**Pseudomonas putida PP_0694 (Chromosome partitioning protein)**

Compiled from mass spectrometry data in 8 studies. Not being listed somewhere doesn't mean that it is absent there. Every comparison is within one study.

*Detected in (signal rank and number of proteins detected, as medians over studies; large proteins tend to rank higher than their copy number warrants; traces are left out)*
cultured cells [no. 1300 of 2200 (7 studies, 850 to 1600)]

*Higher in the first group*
p-coumarate added to D-alanine and L-malate vs D-alanine and L-malate alone [engineered Pseudomonas putida KT2440 strain grown in M9 minimal medium]: 2.7× (n=3)

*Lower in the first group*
acetate vs glucose as carbon source [Pseudomonas putida KT2440 wild-type strain cultures]: 2.5× (n=3)
24 h vs 8 h in deepwell plates [Pseudomonas putida KT2440 engineered strain 2595]: quantified only in deepwell 8 h (n=3)
48 h vs 8 h in deepwell plates [Pseudomonas putida KT2440 engineered strain 2595]: quantified only in deepwell 8 h (n=3)
48 h vs 8 h in tubes [Pseudomonas putida KT2440 engineered strain 2595]: quantified only in tube 8 h (n=3)